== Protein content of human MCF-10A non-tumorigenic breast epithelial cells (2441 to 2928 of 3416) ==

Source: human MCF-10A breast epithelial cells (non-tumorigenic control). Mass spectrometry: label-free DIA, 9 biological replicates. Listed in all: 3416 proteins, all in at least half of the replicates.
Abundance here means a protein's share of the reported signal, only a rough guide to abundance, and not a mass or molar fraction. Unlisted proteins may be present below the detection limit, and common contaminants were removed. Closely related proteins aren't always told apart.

Gene name	Description	Abundance (ppm)
RBM10	RNA-binding protein 10	16
PSME4	Proteasome activator complex subunit 4	16
POM121C	Nuclear envelope pore membrane protein POM 121C	16
EXOC5	Exocyst complex component 5	16
NFIX	Nuclear factor 1 X-type	16
NCAPD2	Condensin complex subunit 1	16
DCTN5	Dynactin subunit 5	16
NOP9	Nucleolar protein 9	16
EPS15	Epidermal growth factor receptor substrate 15	16
CUL2	Cullin-2	16
DNAJB6	DnaJ homolog subfamily B member 6	16
DPY30	Protein dpy-30 homolog	16
NUP85	Nuclear pore complex protein Nup85	16
DAGLB	Diacylglycerol lipase-beta	16
CHERP	Calcium homeostasis endoplasmic reticulum protein	16
PEPD	Xaa-Pro dipeptidase	16
B4GALT1	Beta-1,4-galactosyltransferase 1	16
HSP90AB4P	Putative heat shock protein HSP 90-beta 4	16
VTI1B	Vesicle transport through interaction with t-SNAREs homolog 1B	16
SSH3	Protein phosphatase Slingshot homolog 3	16
FERMT1	Fermitin family homolog 1	16
CD55	Complement decay-accelerating factor	15
GSTT2/GSTT2B	Glutathione S-transferase theta-2	15
GNL2	Nucleolar GTP-binding protein 2	15
MAP7D1	MAP7 domain-containing protein 1	15
SEH1L	Nucleoporin SEH1	15
NUP62	Nuclear pore glycoprotein p62	15
CEP170	Centrosomal protein of 170 kDa	15
ENO2	Gamma-enolase	15
SLC25A12	Electrogenic aspartate/glutamate antiporter SLC25A12, mitochondrial	15
RAB12	Ras-related protein Rab-12	15
NHLRC2	NHL repeat-containing protein 2	15
CHP1	Calcineurin B homologous protein 1	15
INTS3	Integrator complex subunit 3	15
CFAP20	Cilia- and flagella-associated protein 20	15
CDC42EP1	Cdc42 effector protein 1	15
EIF2B4	Translation initiation factor eIF2B subunit delta	15
UBE3C	Ubiquitin-protein ligase E3C	15
RRP15	RRP15-like protein	15
STXBP2	Syntaxin-binding protein 2	15
SNX9	Sorting nexin-9	15
SEPTIN10	Septin-10	15
PPM1F	Protein phosphatase 1F	15
PM20D2	Xaa-Arg dipeptidase	15
NUP37	Nucleoporin Nup37	15
AP3M1	AP-3 complex subunit mu-1	15
ERGIC2	Endoplasmic reticulum-Golgi intermediate compartment protein 2	15
CSK	Tyrosine-protein kinase CSK	15
PTBP3	Polypyrimidine tract-binding protein 3	15
TBCE	Tubulin-specific chaperone E	15
CAMSAP2	Calmodulin-regulated spectrin-associated protein 2	15
SLC38A1	Sodium-coupled neutral amino acid symporter 1	15
FIP1L1	Pre-mRNA 3'-end-processing factor FIP1	14
SLC25A20	Mitochondrial carnitine/acylcarnitine carrier protein	14
DIS3	Exosome complex exonuclease RRP44	14
UBE2H	Ubiquitin-conjugating enzyme E2 H	14
DYNC1LI1	Cytoplasmic dynein 1 light intermediate chain 1	14
NDUFAF4	NADH dehydrogenase [ubiquinone] 1 alpha subcomplex assembly factor 4	14
SPATS2L	SPATS2-like protein	14
AARS2	Alanine--tRNA ligase, mitochondrial	14
AFG2A	ATPase family gene 2 protein homolog A	14
RAB34	Ras-related protein Rab-34	14
TNFAIP8	Tumor necrosis factor alpha-induced protein 8	14
SMCHD1	Structural maintenance of chromosomes flexible hinge domain-containing protein 1	14
RB1	Retinoblastoma-associated protein	14
TMEM192	Transmembrane protein 192	14
AGO2	Protein argonaute-2	14
TACC2	Transforming acidic coiled-coil-containing protein 2	14
PRRC2A	Protein PRRC2A	14
CC2D1A	Coiled-coil and C2 domain-containing protein 1A	14
SARS2	Serine--tRNA ligase, mitochondrial	14
IMPDH1	Inosine-5'-monophosphate dehydrogenase 1	14
SDF2	Stromal cell-derived factor 2	14
MORF4L2	Mortality factor 4-like protein 2	13
PTPN12	Tyrosine-protein phosphatase non-receptor type 12	13
USP24	Ubiquitin carboxyl-terminal hydrolase 24	13
MYO6	Unconventional myosin-VI	13
PFDN4	Prefoldin subunit 4	13
EGLN1	Egl nine homolog 1	13
WDFY1	WD repeat and FYVE domain-containing protein 1	13
MFSD10	Major facilitator superfamily domain-containing protein 10	13
ZFPL1	Zinc finger protein-like 1	13
WASHC4	WASH complex subunit 4	13
RABEP1	Rab GTPase-binding effector protein 1	13
LSM1	U6 snRNA-associated Sm-like protein LSm1	13
PTK7	Inactive tyrosine-protein kinase 7	13
STX12	Syntaxin-12	13
LRPAP1	Alpha-2-macroglobulin receptor-associated protein	13
MRI1	Methylthioribose-1-phosphate isomerase	13
WASHC5	WASH complex subunit 5	13
IRF2BP2	Interferon regulatory factor 2-binding protein 2	13
SERINC1	Serine incorporator 1	13
PDP1	[Pyruvate dehydrogenase [acetyl-transferring]]-phosphatase 1, mitochondrial	13
ABI1	Abl interactor 1	13
PVR	Poliovirus receptor	13
RFC5	Replication factor C subunit 5	13
PLSCR1	Phospholipid scramblase 1	13
FAS	Tumor necrosis factor receptor superfamily member 6	13
LUZP1	Leucine zipper protein 1	13
IGBP1	Immunoglobulin-binding protein 1	13
ADAM9	Disintegrin and metalloproteinase domain-containing protein 9	13
KIF1C	Kinesin-like protein KIF1C	13
CD99L2	CD99 antigen-like protein 2	13
LAGE3	EKC/KEOPS complex subunit LAGE3	13
RBM28	RNA-binding protein 28	13
DDAH1	N(G),N(G)-dimethylarginine dimethylaminohydrolase 1	12
AFDN	Afadin	12
RBBP5	Retinoblastoma-binding protein 5	12
POLDIP3	Polymerase delta-interacting protein 3	12
FNDC3B	Fibronectin type III domain-containing protein 3B	12
LARP4B	La-related protein 4B	12
EIF2B2	Translation initiation factor eIF2B subunit beta	12
ROCK1	Rho-associated protein kinase 1	12
HERC4	Probable E3 ubiquitin-protein ligase HERC4	12
METAP2	Methionine aminopeptidase 2	12
LIG3	DNA ligase 3	12
RPL39/RPL39P5	Large ribosomal subunit protein eL39	12
POLR1G	DNA-directed RNA polymerase I subunit RPA34	12
MAP2K3	Dual specificity mitogen-activated protein kinase kinase 3	12
SYAP1	Synapse-associated protein 1	12
FHL1	Four and a half LIM domains protein 1	12
BABAM2	BRISC and BRCA1-A complex member 2	12
CRELD2	Protein disulfide isomerase CRELD2	12
PPP1CC	Serine/threonine-protein phosphatase PP1-gamma catalytic subunit	12
ADPRS	ADP-ribosylhydrolase ARH3	12
ROCK2	Rho-associated protein kinase 2	12
MOB1A/MOB1B	MOB kinase activator 1A	12
THYN1	Thymocyte nuclear protein 1	12
RIOX1	Ribosomal oxygenase 1	12
STK10	Serine/threonine-protein kinase 10	12
FCF1	rRNA-processing protein FCF1 homolog	12
NMD3	60S ribosomal export protein NMD3	12
PTPN14	Tyrosine-protein phosphatase non-receptor type 14	12
PLS1	Plastin-1	12
MARCKSL1	MARCKS-related protein	12
RBM12B	RNA-binding protein 12B	12
RRM2	Ribonucleoside-diphosphate reductase subunit M2	12
WBP2	WW domain-binding protein 2	12
COASY	Bifunctional coenzyme A synthase	12
LARP7	La-related protein 7	12
AKAP8	A-kinase anchor protein 8	12
HEXIM1	Protein HEXIM1	11
DCUN1D5	DCN1-like protein 5	11
EFL1	Elongation factor-like GTPase 1	11
CD81	CD81 antigen	11
SEC24B	Protein transport protein Sec24B	11
PBXIP1	Pre-B-cell leukemia transcription factor-interacting protein 1	11
PPIE	Peptidyl-prolyl cis-trans isomerase E	11
SLTM	SAFB-like transcription modulator	11
SIRPA	Tyrosine-protein phosphatase non-receptor type substrate 1	11
EXD2	Exonuclease 3'-5' domain-containing protein 2	11
NFKB2	Nuclear factor NF-kappa-B p100 subunit	11
SUN2	SUN domain-containing protein 2	11
GSK3B	Glycogen synthase kinase-3 beta	11
NOL6	Nucleolar protein 6	11
SLC39A14	Metal cation symporter ZIP14	11
UBE3A	Ubiquitin-protein ligase E3A	11
ZNF622	Cytoplasmic 60S subunit biogenesis factor ZNF622	11
PPFIBP1	Liprin-beta-1	11
ATXN2	Ataxin-2	11
NEMP1	Nuclear envelope integral membrane protein 1	11
WDR5	WD repeat-containing protein 5	11
MIA2	Melanoma inhibitory activity protein 2	11
GNAS	Guanine nucleotide-binding protein G(s) subunit alpha isoforms XLas	11
PAF1	RNA polymerase II-associated factor 1 homolog	11
OSBPL3	Oxysterol-binding protein-related protein 3	11
YLPM1	YLP motif-containing protein 1	11
RRAS	Ras-related protein R-Ras	10
EXOC8	Exocyst complex component 8	10
THAP12	52 kDa repressor of the inhibitor of the protein kinase	10
BCL10	B-cell lymphoma/leukemia 10	10
CASP8	Caspase-8	10
FXR2	RNA-binding protein FXR2	10
EPS8	Epidermal growth factor receptor kinase substrate 8	10
MAP3K20	Mitogen-activated protein kinase kinase kinase 20	10
FAM91A1	Protein FAM91A1	10
GIGYF2	GRB10-interacting GYF protein 2	10
BAIAP2L1	BAR/IMD domain-containing adapter protein 2-like 1	10
SRGAP2	SLIT-ROBO Rho GTPase-activating protein 2	10
WASH6P	WAS protein family homolog 6	10
ZPR1	Zinc finger protein ZPR1	10
APPL1	DCC-interacting protein 13-alpha	10
DYNLT1	Dynein light chain Tctex-type 1	10
EXOSC10	Exosome complex component 10	9.9
PPP6R3	Serine/threonine-protein phosphatase 6 regulatory subunit 3	9.8
NUDT3	Diphosphoinositol polyphosphate phosphohydrolase 1	9.7
SELENBP1	Methanethiol oxidase	9.7
WTAP	Pre-mRNA-splicing regulator WTAP	9.6
TRIM47	E3 ubiquitin-protein ligase TRIM47	9.6
SMAP	Small acidic protein	9.6
SKIC2	Superkiller complex protein 2	9.6
NELFB	Negative elongation factor B	9.5
CLASP2	CLIP-associating protein 2	9.5
PDCL3	Phosducin-like protein 3	9.5
NT5C2	Cytosolic purine 5'-nucleotidase	9.4
ELAVL2	ELAV-like protein 2	9.4
ADAM15	Disintegrin and metalloproteinase domain-containing protein 15	9.3
CDK5	Cyclin-dependent kinase 5	9.3
PNO1	RNA-binding protein PNO1	9.2
RFC3	Replication factor C subunit 3	9.2
TANC1	Protein TANC1	9.2
CNPY3	Protein canopy homolog 3	9.1
ATP6V1H	V-type proton ATPase subunit H	9.1
PNKP	Bifunctional polynucleotide phosphatase/kinase	9
NAV1	Neuron navigator 1	9
DNAJC8	DnaJ homolog subfamily C member 8	9
SMARCD2	SWI/SNF-related matrix-associated actin-dependent regulator of chromatin subfamily D member 2	8.9
GSDME	Gasdermin-E	8.9
DDX10	Probable ATP-dependent RNA helicase DDX10	8.8
SPTLC2	Serine palmitoyltransferase 2	8.8
ADO	2-aminoethanethiol dioxygenase	8.7
CIAO2B	Cytosolic iron-sulfur assembly component 2B	8.7
NME7	Nucleoside diphosphate kinase homolog 7	8.7
PPP1R8	Nuclear inhibitor of protein phosphatase 1	8.7
CCS	Copper chaperone for superoxide dismutase	8.7
EHBP1	EH domain-binding protein 1	8.7
DHX29	ATP-dependent RNA helicase DHX29	8.6
PPP2R1B	Serine/threonine-protein phosphatase 2A 65 kDa regulatory subunit A beta isoform	8.6
RNF14	E3 ubiquitin-protein ligase RNF14	8.6
THOC6	THO complex subunit 6	8.6
UBE2O	(E3-independent) E2 ubiquitin-conjugating enzyme	8.6
NOM1	Nucleolar MIF4G domain-containing protein 1	8.5
CDK11B	Cyclin-dependent kinase 11B	8.5
NUP43	Nucleoporin Nup43	8.5
COL4A1	Collagen alpha-1(IV) chain	8.5
AGPAT1	1-acyl-sn-glycerol-3-phosphate acyltransferase alpha	8.4
LAMC1	Laminin subunit gamma-1	8.4
SMN1	Survival motor neuron protein	8.4
SNTB2	Beta-2-syntrophin	8.4
SAMHD1	Deoxynucleoside triphosphate triphosphohydrolase SAMHD1	8.4
LPCAT1	Lysophosphatidylcholine acyltransferase 1	8.4
HGSNAT	Heparan-alpha-glucosaminide N-acetyltransferase	8.3
NTMT1	N-terminal Xaa-Pro-Lys N-methyltransferase 1	8.3
CXADR	Coxsackievirus and adenovirus receptor	8.3
PELO	Protein pelota homolog	8.3
GOLPH3	Golgi phosphoprotein 3	8.2
DNAJB12	DnaJ homolog subfamily B member 12	8.2
ABCF3	ATP-binding cassette sub-family F member 3	8.2
FAM114A1	Protein NOXP20	8.2
FAF1	FAS-associated factor 1	8.1
SENP3	Sentrin-specific protease 3	8.1
SLAIN2	SLAIN motif-containing protein 2	8
MAP2K2	Dual specificity mitogen-activated protein kinase kinase 2	8
AHCTF1	Protein ELYS	8
ABCC1	Multidrug resistance-associated protein 1	7.9
PBK	Lymphokine-activated killer T-cell-originated protein kinase	7.9
PUS7	Pseudouridylate synthase 7 homolog	7.9
NUDT1	Oxidized purine nucleoside triphosphate hydrolase	7.9
EXOSC7	Exosome complex component RRP42	7.9
CENPB	Major centromere autoantigen B	7.9
GLYR1	Cytokine-like nuclear factor N-PAC	7.8
C8orf33	UPF0488 protein C8orf33	7.8
THOC1	THO complex subunit 1	7.8
CCDC93	Coiled-coil domain-containing protein 93	7.7
MAK16	Protein MAK16 homolog	7.7
CWF19L1	CWF19-like protein 1	7.7
KIFBP	KIF-binding protein	7.7
VCPIP1	Deubiquitinating protein VCPIP1	7.6
PDS5B	Sister chromatid cohesion protein PDS5 homolog B	7.6
CD109	CD109 antigen	7.6
CLIP1	CAP-Gly domain-containing linker protein 1	7.6
MMP14	Matrix metalloproteinase-14	7.6
OPTN	Optineurin	7.6
RGS10	Regulator of G-protein signaling 10	7.5
ITPRID2	Protein ITPRID2	7.5
RRP8	Ribosomal RNA-processing protein 8	7.5
SPG21	Maspardin	7.5
TBC1D4	TBC1 domain family member 4	7.4
MYO9B	Unconventional myosin-IXb	7.4
ASMTL	Probable bifunctional dTTP/UTP pyrophosphatase/methyltransferase protein	7.4
TNFRSF10B	Tumor necrosis factor receptor superfamily member 10B	7.4
GPD1L	Glycerol-3-phosphate dehydrogenase 1-like protein	7.3
UBAP2	Ubiquitin-associated protein 2	7.3
BOD1L1	Biorientation of chromosomes in cell division protein 1-like 1	7.3
PSMB9	Proteasome subunit beta type-9	7.3
GMPPA	Mannose-1-phosphate guanylyltransferase regulatory subunit alpha	7.2
FBN1	Fibrillin-1	7.2
CSRP2	Cysteine and glycine-rich protein 2	7.2
CDK7	Cyclin-dependent kinase 7	7.2
LANCL2	LanC-like protein 2	7.1
CSTF2T	Cleavage stimulation factor subunit 2 tau variant	7
ZNF326	DBIRD complex subunit ZNF326	7
XRCC1	DNA repair protein XRCC1	7
GOPC	Golgi-associated PDZ and coiled-coil motif-containing protein	7
RBM22	Pre-mRNA-splicing factor RBM22	6.9
CDC23	Cell division cycle protein 23 homolog	6.9
PARP4	Protein mono-ADP-ribosyltransferase PARP4	6.9
RABGAP1	Rab GTPase-activating protein 1	6.9
GTF2F2	General transcription factor IIF subunit 2	6.9
NECAP2	Adaptin ear-binding coat-associated protein 2	6.9
DHODH	Dihydroorotate dehydrogenase (quinone), mitochondrial	6.8
SMARCC1	SWI/SNF complex subunit SMARCC1	6.8
GOLGA5	Golgin subfamily A member 5	6.8
WASHC2A	WASH complex subunit 2A	6.8
LSM12	Protein LSM12	6.8
BICD2	Protein bicaudal D homolog 2	6.8
SORBS3	Vinexin	6.8
CDC27	Cell division cycle protein 27 homolog	6.8
NUCB2	Nucleobindin-2	6.7
CFDP1	Craniofacial development protein 1	6.6
PRPSAP1	Phosphoribosyl pyrophosphate synthase-associated protein 1	6.6
CDK9	Cyclin-dependent kinase 9	6.5
ABRAXAS2	BRISC complex subunit Abraxas 2	6.5
PRKAA1	5'-AMP-activated protein kinase catalytic subunit alpha-1	6.4
MICAL3	[F-actin]-monooxygenase MICAL3	6.4
ZNF428	Zinc finger protein 428	6.4
COG5	Conserved oligomeric Golgi complex subunit 5	6.4
BAZ1B	Tyrosine-protein kinase BAZ1B	6.4
KPNA4	Importin subunit alpha-3	6.4
TBC1D15	TBC1 domain family member 15	6.4
GATAD2B	Transcriptional repressor p66-beta	6.4
MYADM	Myeloid-associated differentiation marker	6.3
ZC3H4	Zinc finger CCCH domain-containing protein 4	6.3
NDRG3	Protein NDRG3	6.3
FASTKD5	FAST kinase domain-containing protein 5, mitochondrial	6.3
RPS6KA4	Ribosomal protein S6 kinase alpha-4	6.2
SUPT6H	Transcription elongation factor SPT6	6.2
TM9SF1	Transmembrane 9 superfamily member 1	6.2
FGF2	Fibroblast growth factor 2	6.2
SMAP2	Stromal membrane-associated protein 2	6.2
PAPOLA	Poly(A) polymerase alpha	6.1
AGRN	Agrin	6.1
RAI14	Ankycorbin	6.1
VPS13C	Intermembrane lipid transfer protein VPS13C	6
SCYL2	SCY1-like protein 2	6
DHRS7B	Dehydrogenase/reductase SDR family member 7B	6
MPG	DNA-3-methyladenine glycosylase	6
PANK4	4'-phosphopantetheine phosphatase	6
NELFCD	Negative elongation factor C/D	6
PXDN	Peroxidasin homolog	5.9
PSMD10	26S proteasome non-ATPase regulatory subunit 10	5.9
BAG4	BAG family molecular chaperone regulator 4	5.8
SHMT1	Serine hydroxymethyltransferase, cytosolic	5.8
FKBP15	FK506-binding protein 15	5.8
SOAT1	Sterol O-acyltransferase 1	5.8
NUDT4B/NUDT4	Diphosphoinositol polyphosphate phosphohydrolase NUDT4B	5.7
WDHD1	WD repeat and HMG-box DNA-binding protein 1	5.7
AAMP	Angio-associated migratory cell protein	5.7
KIAA1671	Uncharacterized protein KIAA1671	5.7
OCLN	Occludin	5.7
CDK6	Cyclin-dependent kinase 6	5.7
GOLGA2	Golgin subfamily A member 2	5.7
KDM3B	Lysine-specific demethylase 3B	5.6
COL4A2	Collagen alpha-2(IV) chain	5.6
TRIOBP	TRIO and F-actin-binding protein	5.6
CAP2	Adenylyl cyclase-associated protein 2	5.6
RPP38	Ribonuclease P protein subunit p38	5.6
TLE3	Transducin-like enhancer protein 3	5.5
TMUB1	Transmembrane and ubiquitin-like domain-containing protein 1	5.5
XPO4	Exportin-4	5.5
MAP1S	Microtubule-associated protein 1S	5.5
POLR1B	DNA-directed RNA polymerase I subunit RPA2	5.5
APLP2	Amyloid beta precursor like protein 2	5.5
PPP4R3A	Serine/threonine-protein phosphatase 4 regulatory subunit 3A	5.5
TOR1A	Torsin-1A	5.4
AJUBA	LIM domain-containing protein ajuba	5.4
SVIL	Supervillin	5.4
HOOK3	Protein Hook homolog 3	5.4
MXRA7	Matrix-remodeling-associated protein 7	5.4
MICALL1	MICAL-like protein 1	5.4
KCTD3	BTB/POZ domain-containing protein KCTD3	5.4
WDR33	pre-mRNA 3' end processing protein WDR33	5.4
BNIP3	BCL2/adenovirus E1B 19 kDa protein-interacting protein 3	5.3
CA4	Carbonic anhydrase 4	5.3
NACC1	Nucleus accumbens-associated protein 1	5.3
EEFSEC	Selenocysteine-specific elongation factor	5.3
PGM2L1	Glucose 1,6-bisphosphate synthase	5.3
USP15	Ubiquitin carboxyl-terminal hydrolase 15	5.3
TBC1D2	TBC1 domain family member 2A	5.3
SYMPK	Symplekin	5.3
TTC38	Tetratricopeptide repeat protein 38	5.2
APOL2	Apolipoprotein L2	5.2
STAG2	Cohesin subunit SA-2	5.2
PPP2R5C	Serine/threonine-protein phosphatase 2A 56 kDa regulatory subunit gamma isoform	5.2
ARFIP1	Arfaptin-1	5.2
DUSP3	Dual specificity protein phosphatase 3	5.2
LAMA5	Laminin subunit alpha-5	5.2
ACYP1	Acylphosphatase-1	5.1
LMAN2L	VIP36-like protein	5.1
AAK1	AP2-associated protein kinase 1	5.1
ADGRE5	Adhesion G protein-coupled receptor E5	5.1
GSK3A	Glycogen synthase kinase-3 alpha	5.1
NUP160	Nuclear pore complex protein Nup160	5
ARFGEF1	Brefeldin A-inhibited guanine nucleotide-exchange protein 1	5
HS2ST1	Heparan sulfate 2-O-sulfotransferase 1	5
PSME3IP1	PSME3-interacting protein	5
STX8	Syntaxin-8	5
FADS2	Acyl-CoA 6-desaturase	5
PPP4R2	Serine/threonine-protein phosphatase 4 regulatory subunit 2	4.9
INA	Alpha-internexin	4.9
ISYNA1	Inositol-3-phosphate synthase 1	4.9
UBE4A	Ubiquitin conjugation factor E4 A	4.9
ENY2	Transcription and mRNA export factor ENY2	4.9
PHF6	PHD finger protein 6	4.9
ZNHIT2	Zinc finger HIT domain-containing protein 2	4.9
SCAF4	SR-related and CTD-associated factor 4	4.8
PEX14	Peroxisomal membrane protein PEX14	4.8
FOXK1	Forkhead box protein K1	4.8
MAPKAPK2	MAP kinase-activated protein kinase 2	4.8
DHX36	ATP-dependent DNA/RNA helicase DHX36	4.8
PALM	Paralemmin-1	4.8
MFF	Mitochondrial fission factor	4.8
PUDP	Pseudouridine-5'-phosphatase	4.8
C1orf174	UPF0688 protein C1orf174	4.8
ARHGAP5	Rho GTPase-activating protein 5	4.7
MGAT1	Alpha-1,3-mannosyl-glycoprotein 2-beta-N-acetylglucosaminyltransferase	4.7
ABR	Active breakpoint cluster region-related protein	4.6
KEAP1	Kelch-like ECH-associated protein 1	4.6
ATG9A	Autophagy-related protein 9A	4.6
IGFBP7	Insulin-like growth factor-binding protein 7	4.6
GLIPR1	Glioma pathogenesis-related protein 1	4.6
COL1A2	Collagen alpha-2(I) chain	4.6
DIP2B	Disco-interacting protein 2 homolog B	4.6
DHPS	Deoxyhypusine synthase	4.6
PPP1R12C	Protein phosphatase 1 regulatory subunit 12C	4.6
OSBPL10	Oxysterol-binding protein-related protein 10	4.6
WDR44	WD repeat-containing protein 44	4.6
EXOC7	Exocyst complex component 7	4.6
MTA3	Metastasis-associated protein MTA3	4.5
THOC2	THO complex subunit 2	4.5
XRCC4	DNA repair protein XRCC4	4.5
CRAT	Carnitine O-acetyltransferase	4.5
IPO8	Importin-8	4.5
UBE2E2	Ubiquitin-conjugating enzyme E2 E2	4.5
ERI1	3'-5' exoribonuclease 1	4.5
LSM14A	Protein LSM14 homolog A	4.5
SH3GLB2	Endophilin-B2	4.5
GOLM1	Golgi membrane protein 1	4.4
KRI1	Protein KRI1 homolog	4.4
VAV2	Guanine nucleotide exchange factor VAV2	4.4
UBE4B	Ubiquitin conjugation factor E4 B	4.4
CRIM1	Cysteine-rich motor neuron 1 protein	4.4
CTH	Cystathionine gamma-lyase	4.4
GPKOW	G-patch domain and KOW motifs-containing protein	4.4
STRN3	Striatin-3	4.4
ABCB10	ATP-binding cassette sub-family B member 10, mitochondrial	4.4
COL12A1	Collagen alpha-1(XII) chain	4.4
LARP4	La-related protein 4	4.4
TTYH3	Protein tweety homolog 3	4.4
KLC2	Kinesin light chain 2	4.4
TXLNG	Gamma-taxilin	4.4
BSDC1	BSD domain-containing protein 1	4.3
SBSPON	Somatomedin-B and thrombospondin type-1 domain-containing protein	4.3
DDX20	Probable ATP-dependent RNA helicase DDX20	4.3
ZC3H13	Zinc finger CCCH domain-containing protein 13	4.3
METTL3	N(6)-adenosine-methyltransferase catalytic subunit METTL3	4.3
DDAH2	Putative hydrolase DDAH2	4.3
KIAA1217	Sickle tail protein homolog	4.3
GMPR	GMP reductase 1	4.3
LIMCH1	LIM and calponin homology domains-containing protein 1	4.3
ERBIN	Erbin	4.3
ZNF638	Zinc finger protein 638	4.3
OTUD6B	Deubiquitinase OTUD6B	4.2
CALB2	Calretinin	4.2
LACTB2	Endoribonuclease LACTB2	4.2
MINDY3	Ubiquitin carboxyl-terminal hydrolase MINDY-3	4.2
BCL9L	B-cell CLL/lymphoma 9-like protein	4.2
C17orf75	Protein Njmu-R1	4.2
LRWD1	Leucine-rich repeat and WD repeat-containing protein 1	4.2
ACOT1	Acyl-coenzyme A thioesterase 1	4.2
PIN1	Peptidyl-prolyl cis-trans isomerase NIMA-interacting 1	4.2
C11orf54	Ester hydrolase C11orf54	4.2
PLIN2	Perilipin-2	4.2
ISG15	Ubiquitin-like protein ISG15	4.2
TRIM16	Tripartite motif-containing protein 16	4.2
GJA1	Gap junction alpha-1 protein	4.1
CHMP3	Charged multivesicular body protein 3	4.1
VPS37B	Vacuolar protein sorting-associated protein 37B	4.1
SWAP70	Switch-associated protein 70	4.1
DMAP1	DNA methyltransferase 1-associated protein 1	4.1
EHBP1L1	EH domain-binding protein 1-like protein 1	4.1
DVL2	Segment polarity protein dishevelled homolog DVL-2	4.1
EPDR1	Mammalian ependymin-related protein 1	4.1
POLD2	DNA polymerase delta subunit 2	4.1
CCN1	CCN family member 1	4.1
PATL1	Protein PAT1 homolog 1	4.1
COG4	Conserved oligomeric Golgi complex subunit 4	4.1
PPAN	Suppressor of SWI4 1 homolog	4.1
HSPA2	Heat shock-related 70 kDa protein 2	4.1
CDK4	Cyclin-dependent kinase 4	4.1
APOE	Apolipoprotein E	4.1
LZTFL1	Leucine zipper transcription factor-like protein 1	4.1
SRPK2	SRSF protein kinase 2	4.1
TOM1	Target of Myb1 membrane trafficking protein	4.1
CD70	CD70 antigen	4.1
PAPSS2	Bifunctional 3'-phosphoadenosine 5'-phosphosulfate synthase 2	4.1
PPIP5K2	Inositol hexakisphosphate and diphosphoinositol-pentakisphosphate kinase 2	4.1
COL5A1	Collagen alpha-1(V) chain	4